**Caenorhabditis elegans pph-4.1, Serine/threonine-protein phosphatase 4 catalytic subunit 1**

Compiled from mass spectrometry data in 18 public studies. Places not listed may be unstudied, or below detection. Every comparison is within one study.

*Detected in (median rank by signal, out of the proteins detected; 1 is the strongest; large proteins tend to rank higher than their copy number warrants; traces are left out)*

  embryo; rank 1100 of 1900 (1 study)
  whole body; rank 1800 of 5100 (5 studies, 1300 to 3200)
  whole organism; rank 1700 of 4500 (5 studies, 1500 to 2400)
  whole animal; rank 2000 of 5000 (3 studies, 1900 to 3100)
  gravid adult; rank 1700 of 3400 (1 study)
  larva; rank 1800 of 3300 (1 study)
  L4 larva; rank 2800 of 6000 (1 study)
  young adult; rank 3300 of 5200 (2 studies, 3100 to 3500)